1-acyl-sn-glycerol-3-phosphate acyltransferase (At1g64355), Arabidopsis thaliana

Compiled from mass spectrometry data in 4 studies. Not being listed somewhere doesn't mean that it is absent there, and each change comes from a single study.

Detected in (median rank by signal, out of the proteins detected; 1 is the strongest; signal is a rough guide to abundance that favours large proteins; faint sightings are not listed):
whole plant  no. 6600 of 10000 (1 study)

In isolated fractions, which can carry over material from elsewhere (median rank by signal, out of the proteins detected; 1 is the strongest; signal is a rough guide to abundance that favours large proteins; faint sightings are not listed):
shoot, thylakoids  no. 360 of 2600 (1 study)

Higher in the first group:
24 h white light vs 0 h (etiolated) — whole seedlings of Arabidopsis thaliana Col-0 grown 3 days in the dark — 4.7× (n=3)
48 h white light vs 0 h (etiolated) — whole seedlings of Arabidopsis thaliana Col-0 grown 3 days in the dark — 6.7× (n=3)
72 h white light vs 0 h (etiolated) — whole seedlings of Arabidopsis thaliana Col-0 grown 3 days in the dark — 15× (n=3)
96 h white light vs 0 h (etiolated) — whole seedlings of Arabidopsis thaliana Col-0 grown 3 days in the dark — 18× (n=3)

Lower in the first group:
pNHP2 line vs wild type — leaves of 28-day-old Arabidopsis thaliana plants — 2× (n=3)